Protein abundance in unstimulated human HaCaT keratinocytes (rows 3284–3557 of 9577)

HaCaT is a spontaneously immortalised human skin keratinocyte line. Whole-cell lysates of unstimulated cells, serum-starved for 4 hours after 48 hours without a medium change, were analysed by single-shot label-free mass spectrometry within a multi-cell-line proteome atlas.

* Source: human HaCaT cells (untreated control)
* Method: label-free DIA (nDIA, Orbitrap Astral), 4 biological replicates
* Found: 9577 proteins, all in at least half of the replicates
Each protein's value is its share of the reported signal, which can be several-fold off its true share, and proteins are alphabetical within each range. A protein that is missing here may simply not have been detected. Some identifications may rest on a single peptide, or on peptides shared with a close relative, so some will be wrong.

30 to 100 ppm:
* AAK1 (AP2-associated protein kinase 1)
* ABCB10 (ATP-binding cassette sub-family B member 10, mitochondrial)
* ACADS (Short-chain specific acyl-CoA dehydrogenase, mitochondrial)
* ACO1 (Cytoplasmic aconitate hydratase)
* ADAM17 (Disintegrin and metalloproteinase domain-containing protein 17)
* ADD3 (Gamma-adducin)
* ADNP (Activity-dependent neuroprotector homeobox protein)
* AGGF1 (Angiogenic factor with G patch and FHA domains 1)
* AGO1 (Protein argonaute-1)
* AGPAT5 (1-acyl-sn-glycerol-3-phosphate acyltransferase epsilon)
* AIFM2 (Ferroptosis suppressor protein 1)
* AKAP13 (A-kinase anchor protein 13)
* ALDH1B1 (Aldehyde dehydrogenase X, mitochondrial)
* ALG1 (Chitobiosyldiphosphodolichol beta-mannosyltransferase)
* ALKBH5 (RNA demethylase ALKBH5)
* ANAPC4 (Anaphase-promoting complex subunit 4)
* ANLN (Anillin)
* AP1G2 (AP-1 complex subunit gamma-like 2)
* APIP (Methylthioribulose-1-phosphate dehydratase)
* APOBEC3B (DNA dC->dU-editing enzyme APOBEC-3B)
* ARFGEF2 (Brefeldin A-inhibited guanine nucleotide-exchange protein 2)
* ARMC6 (Armadillo repeat-containing protein 6)
* ARMCX3 (Armadillo repeat-containing X-linked protein 3)
* ATP7B (Copper-transporting ATPase 2)
* BABAM2 (BRISC and BRCA1-A complex member 2)
* BCAT2 (Branched-chain-amino-acid aminotransferase, mitochondrial)
* BCR (Breakpoint cluster region protein)
* BLOC1S2 (Biogenesis of lysosome-related organelles complex 1 subunit 2)
* C12orf57 (Protein C10)
* CC2D1A (Coiled-coil and C2 domain-containing protein 1A)
* CCDC22 (Coiled-coil domain-containing protein 22)
* CCDC51 (Mitochondrial potassium channel)
* CCN1 (CCN family member 1)
* CD81 (CD81 antigen)
* CDA (Cytidine deaminase)
* CDCP1 (CUB domain-containing protein 1)
* CDK7 (Cyclin-dependent kinase 7)
* CELF2 (CUGBP Elav-like family member 2)
* CHD8 (Chromodomain-helicase-DNA-binding protein 8)
* CIP2A (Protein CIP2A)
* CLDND1 (Claudin domain-containing protein 1)
* CMC2 (COX assembly mitochondrial protein 2 homolog)
* CMTR1 (Cap-specific mRNA (nucleoside-2'-O-)-methyltransferase 1)
* CNOT7 (CCR4-NOT transcription complex subunit 7)
* COIL (Coilin)
* COMMD10 (COMM domain-containing protein 10)
* COPS7B (COP9 signalosome complex subunit 7b)
* CORO7 (Coronin-7)
* COX19 (Cytochrome c oxidase assembly protein COX19)
* COX6B1 (Cytochrome c oxidase subunit 6B1)
* CPSF2 (Cleavage and polyadenylation specificity factor subunit 2)
* CRYZL1 (Quinone oxidoreductase-like protein 1)
* CSNK1D (Casein kinase I isoform delta)
* CSNK1E (Casein kinase I isoform epsilon)
* CSRP2 (Cysteine and glycine-rich protein 2)
* CTSL (Procathepsin L)
* CUX1 (Homeobox protein cut-like 1)
* CXADR (Coxsackievirus and adenovirus receptor)
* CYP51A1 (Lanosterol 14-alpha demethylase)
* CYRIA (CYFIP-related Rac1 interactor A)
* DCAF13 (DDB1- and CUL4-associated factor 13)
* DCAF8 (DDB1- and CUL4-associated factor 8)
* DCAKD (Dephospho-CoA kinase domain-containing protein)
* DCLK3 (Serine/threonine-protein kinase DCLK3)
* DCUN1D1 (DCN1-like protein 1)
* DDX31 (ATP-dependent DNA helicase DDX31)
* DDX51 (ATP-dependent RNA helicase DDX51)
* DDX52 (Probable ATP-dependent RNA helicase DDX52)
* DERPC (Decreased expression in renal and prostate cancer protein)
* DHODH (Dihydroorotate dehydrogenase (quinone), mitochondrial)
* DHPS (Deoxyhypusine synthase)
* DHRS7B (Dehydrogenase/reductase SDR family member 7B)
* DHX57 (Putative ATP-dependent RNA helicase DHX57)
* DMAP1 (DNA methyltransferase 1-associated protein 1)
* DNAJC17 (DnaJ homolog subfamily C member 17)
* DOCK5 (Dedicator of cytokinesis protein 5)
* DST (Dystonin)
* EEFSEC (Selenocysteine-specific elongation factor)
* EIF4E2 (Eukaryotic translation initiation factor 4E type 2)
* EIPR1 (EARP and GARP complex-interacting protein 1)
* ELOVL1 (Very long chain fatty acid elongase 1)
* ERCC6L (DNA excision repair protein ERCC-6-like)
* ERGIC1 (Endoplasmic reticulum-Golgi intermediate compartment protein 1)
* EVL (Ena/VASP-like protein)
* EXOC1 (Exocyst complex component 1)
* FADD (FAS-associated death domain protein)
* FAHD2A (Oxaloacetate tautomerase FAHD2A, mitochondrial)
* FAM91A1 (Protein FAM91A1)
* FBLIM1 (Filamin-binding LIM protein 1)
* FBXO22 (F-box only protein 22)
* FHIP2A (FHF complex subunit HOOK interacting protein 2A)
* FKBP11 (Peptidyl-prolyl cis-trans isomerase FKBP11)
* FN3KRP (Ketosamine-3-kinase)
* FYTTD1 (UAP56-interacting factor)
* GBE1 (1,4-alpha-glucan-branching enzyme)
* GLB1 (Beta-galactosidase)
* GNL2 (Nucleolar GTP-binding protein 2)
* GPAA1 (GPI-anchor transamidase component GPAA1)
* GTF3C1 (General transcription factor 3C polypeptide 1)
* GTF3C5 (General transcription factor 3C polypeptide 5)
* GTPBP1 (GTP-binding protein 1)
* HCFC2 (Host cell factor 2)
* HDDC2 (5'-deoxynucleotidase HDDC2)
* HDHD3 (Haloacid dehalogenase-like hydrolase domain-containing protein 3)
* HECTD1 (E3 ubiquitin-protein ligase HECTD1)
* HECW2 (E3 ubiquitin-protein ligase HECW2)
* HELLS (Lymphoid-specific helicase)
* HERC1 (Probable E3 ubiquitin-protein ligase HERC1)
* HMG20A (High mobility group protein 20A)
* HMGA2 (High mobility group protein HMGI-C)
* HSPA12A (Heat shock 70 kDa protein 12A)
* IGSF3 (Immunoglobulin superfamily member 3)
* INPP1 (Inositol polyphosphate 1-phosphatase)
* INTS7 (Integrator complex subunit 7)
* IRF2BP1 (Interferon regulatory factor 2-binding protein 1)
* ITGB5 (Integrin beta-5)
* JUNB (Transcription factor JunB)
* KIF13B (Kinesin-like protein KIF13B)
* KIFBP (KIF-binding protein)
* LACTB (Serine beta-lactamase-like protein LACTB, mitochondrial)
* LAMA5 (Laminin subunit alpha-5)
* LAMB3 (Laminin subunit beta-3)
* LAMC1 (Laminin subunit gamma-1)
* LCLAT1 (Lysocardiolipin acyltransferase 1)
* LMO7 (LIM domain only protein 7)
* LPCAT1 (Lysophosphatidylcholine acyltransferase 1)
* LRP1 (Prolow-density lipoprotein receptor-related protein 1)
* LRSAM1 (E3 ubiquitin-protein ligase LRSAM1)
* LRWD1 (Leucine-rich repeat and WD repeat-containing protein 1)
* LYN (Tyrosine-protein kinase Lyn)
* LYSMD2 (LysM and putative peptidoglycan-binding domain-containing protein 2)
* MAP3K20 (Mitogen-activated protein kinase kinase kinase 20)
* MAPK10 (Mitogen-activated protein kinase 10)
* MED12 (Mediator of RNA polymerase II transcription subunit 12)
* MED23 (Mediator of RNA polymerase II transcription subunit 23)
* MFN1 (Mitofusin-1)
* MGAT1 (Alpha-1,3-mannosyl-glycoprotein 2-beta-N-acetylglucosaminyltransferase)
* MLH1 (DNA mismatch repair protein Mlh1)
* MLKL (Mixed lineage kinase domain-like protein)
* MPC2 (Mitochondrial pyruvate carrier 2)
* MPHOSPH10 (U3 small nucleolar ribonucleoprotein protein MPP10)
* MRPL51 (Large ribosomal subunit protein mL51)
* MRPL53 (Large ribosomal subunit protein mL53)
* MRPL55 (Large ribosomal subunit protein mL55)
* MRPS18A (Large ribosomal subunit protein mL66)
* MRPS35 (Small ribosomal subunit protein mS35)
* MTM1 (Myotubularin)
* MTMR2 (Phosphatidylinositol-3,5-bisphosphate 3-phosphatase MTMR2)
* MYCBP2 (E3 ubiquitin-protein ligase MYCBP2)
* MYO5B (Unconventional myosin-Vb)
* NAA40 (N-alpha-acetyltransferase 40)
* NARS2 (Asparaginyl-tRNA synthetase)
* NCBP3 (Nuclear cap-binding protein subunit 3)
* NDRG2 (Protein NDRG2)
* NDUFA3 (NADH dehydrogenase [ubiquinone] 1 alpha subcomplex subunit 3)
* NDUFAF7 (Protein arginine methyltransferase NDUFAF7, mitochondrial)
* NF1 (Neurofibromin)
* NFKB1 (Nuclear factor NF-kappa-B p105 subunit)
* NFYB (Nuclear transcription factor Y subunit beta)
* NOP10 (H/ACA ribonucleoprotein complex subunit 3)
* NOSIP (Nitric oxide synthase-interacting protein)
* NPC1 (NPC intracellular cholesterol transporter 1)
* NR2C2AP (Nuclear receptor 2C2-associated protein)
* NUDT3 (Diphosphoinositol polyphosphate phosphohydrolase 1)
* NUDT4 (Diphosphoinositol polyphosphate phosphohydrolase 2)
* OASL (2'-5'-oligoadenylate synthase-like protein)
* OSBPL10 (Oxysterol-binding protein-related protein 10)
* OSBPL3 (Oxysterol-binding protein-related protein 3)
* PBRM1 (Protein polybromo-1)
* PELO (Protein pelota homolog)
* PERP (p53 apoptosis effector related to PMP-22)
* PEX14 (Peroxisomal membrane protein PEX14)
* PEX3 (Peroxisomal biogenesis factor 3)
* PFN2 (Profilin-2)
* PHAX (Phosphorylated adapter RNA export protein)
* PHF14 (PHD finger protein 14)
* PHF2 (Lysine-specific demethylase PHF2)
* PHF23 (PHD finger protein 23)
* PHPT1 (14 kDa phosphohistidine phosphatase)
* PI4K2A (Phosphatidylinositol 4-kinase type 2-alpha)
* PLCD3 (1-phosphatidylinositol 4,5-bisphosphate phosphodiesterase delta-3)
* PLK1 (Serine/threonine-protein kinase PLK1)
* PLS1 (Plastin-1)
* PLXNA1 (Plexin-A1)
* POLR1B (DNA-directed RNA polymerase I subunit RPA2)
* POLR2L (DNA-directed RNA polymerases I, II, and III subunit RPABC5)
* POM121C (Nuclear envelope pore membrane protein POM 121C)
* POP4 (Ribonuclease P protein subunit p29)
* PPHLN1 (Periphilin-1)
* PPP1R2 (Protein phosphatase inhibitor 2)
* PPP4R1 (Serine/threonine-protein phosphatase 4 regulatory subunit 1)
* PPWD1 (Peptidylprolyl isomerase domain and WD repeat-containing protein 1)
* PRC1 (Protein regulator of cytokinesis 1)
* PRKAB1 (5'-AMP-activated protein kinase subunit beta-1)
* PRNP (Major prion protein)
* PRPF38B (Pre-mRNA-splicing factor 38B)
* PSME4 (Proteasome activator complex subunit 4)
* PTGR3 (Prostaglandin reductase 3)
* PUM1 (Pumilio homolog 1)
* PURB (Transcriptional regulator protein Pur-beta)
* RAC2 (Ras-related C3 botulinum toxin substrate 2)
* RASA1 (Ras GTPase-activating protein 1)
* RBM26 (RNA-binding protein 26)
* RBM5 (RNA-binding protein 5)
* REEP3 (Receptor expression-enhancing protein 3)
* RETREG3 (Reticulophagy regulator 3)
* RFC1 (Replication factor C subunit 1)
* RNMT (mRNA cap guanine-N(7) methyltransferase)
* RPF1 (Ribosome production factor 1)
* RPIA (Ribose-5-phosphate isomerase)
* RRAGB (Ras-related GTP-binding protein B)
* RRAGD (Ras-related GTP-binding protein D)
* RXRA (Retinoic acid receptor RXR-alpha)
* SAMHD1 (Deoxynucleoside triphosphate triphosphohydrolase SAMHD1)
* SBNO1 (Protein strawberry notch homolog 1)
* SDCBP (Syntenin-1)
* SEC24A (Protein transport protein Sec24A)
* SFT2D2 (Vesicle transport protein SFT2B)
* SH3BP1 (SH3 domain-binding protein 1)
* SLC4A1AP (Kanadaptin)
* SMAD2 (Mothers against decapentaplegic homolog 2)
* SMAD9 (Mothers against decapentaplegic homolog 9)
* SMAP (Small acidic protein)
* SMN1 (Survival motor neuron protein)
* SMPD4 (Sphingomyelin phosphodiesterase 4)
* SOAT1 (Sterol O-acyltransferase 1)
* SPAG5 (Sperm-associated antigen 5)
* SRA1 (Steroid receptor RNA activator 1)
* SRPK1 (SRSF protein kinase 1)
* SSBP3 (Single-stranded DNA-binding protein 3)
* SSU72 (RNA polymerase II subunit A C-terminal domain phosphatase SSU72)
* STARD7 (StAR-related lipid transfer protein 7, mitochondrial)
* STEAP3 (Metalloreductase STEAP3)
* STK25 (Serine/threonine-protein kinase 25)
* STX8 (Syntaxin-8)
* SUPT4H1 (Transcription elongation factor SPT4)
* TAOK1 (Serine/threonine-protein kinase TAO1)
* TCAF1 (TRPM8 channel-associated factor 1)
* TCEA2 (Transcription elongation factor A protein 2)
* TERF2 (Telomeric repeat-binding factor 2)
* TERF2IP (Telomeric repeat-binding factor 2-interacting protein 1)
* TFB2M (Dimethyladenosine transferase 2, mitochondrial)
* THUMPD3 (tRNA (guanine(6)-N(2))-methyltransferase THUMP3)
* TIMM8A (Mitochondrial import inner membrane translocase subunit Tim8 A)
* TLE1 (Transducin-like enhancer protein 1)
* TMEM245 (Transmembrane protein 245)
* TMEM87A (Transmembrane protein 87A)
* TNFAIP2 (Tumor necrosis factor alpha-induced protein 2)
* TOLLIP (Toll-interacting protein)
* TPMT (Thiopurine S-methyltransferase)
* TPRKB (EKC/KEOPS complex subunit TPRKB)
* TRIM47 (E3 ubiquitin-protein ligase TRIM47)
* TRMT1 (tRNA (guanine(26)-N(2))-dimethyltransferase)
* TRNT1 (CCA tRNA nucleotidyltransferase 1, mitochondrial)
* TTC9C (Tetratricopeptide repeat protein 9C)
* UBE4A (Ubiquitin conjugation factor E4 A)
* UBE4B (Ubiquitin conjugation factor E4 B)
* UBXN7 (UBX domain-containing protein 7)
* UHRF1 (E3 ubiquitin-protein ligase UHRF1)
* UNC119B (Protein unc-119 homolog B)
* USP21 (Ubiquitin carboxyl-terminal hydrolase 21)
* USP24 (Ubiquitin carboxyl-terminal hydrolase 24)
* VPS13A (Intermembrane lipid transfer protein VPS13A)
* VPS36 (Vacuolar protein-sorting-associated protein 36)
* VPS4A (Vacuolar protein sorting-associated protein 4A)
* WDR70 (WD repeat-containing protein 70)
* XPNPEP3 (Xaa-Pro aminopeptidase 3)
* XRCC4 (DNA repair protein XRCC4)
* XRN1 (5'-3' exoribonuclease 1)
* YEATS4 (YEATS domain-containing protein 4)
* YY1 (Transcriptional repressor protein YY1)
* ZDHHC5 (Palmitoyltransferase ZDHHC5)
* ZFP91 (E3 ubiquitin-protein ligase ZFP91)
* ZNF622 (Cytoplasmic 60S subunit biogenesis factor ZNF622)